== grk3 (G protein-coupled receptor kinase), Danio rerio ==

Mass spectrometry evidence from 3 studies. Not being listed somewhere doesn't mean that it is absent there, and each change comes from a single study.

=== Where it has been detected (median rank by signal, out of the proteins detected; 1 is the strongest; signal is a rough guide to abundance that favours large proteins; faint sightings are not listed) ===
sperm; rank 1200 of 4700 (1 study)
PAC2 cells; rank 2400 of 6400 (1 study)
liver; rank 3300 of 5200 (1 study)